VIT_11s0037g00180 Leucine aminopeptidase 2, chloroplastic, Vitis vinifera [F6HYJ1]

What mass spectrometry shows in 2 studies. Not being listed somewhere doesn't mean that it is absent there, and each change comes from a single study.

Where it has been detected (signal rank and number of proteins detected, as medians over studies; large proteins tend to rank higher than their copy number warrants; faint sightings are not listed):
berry mesocarp | no. 150 of 1400 (1 study)
berry skin (Vitis vinifera with Vitis labrusca) | no. 170 of 820 (1 study)
berry skin (Vitis vinifera with Vitis berlandieri with Vitis riparia) | no. 300 of 1000 (1 study)
berry skin | no. 310 of 1000 (1 study)

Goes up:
post-veraison vs pre-veraison — berry mesocarp of Niagara Rosada grapevine — 2.2× (n=3)
post-veraison vs veraison — berry mesocarp of Niagara Rosada grapevine — 1.7× (n=3)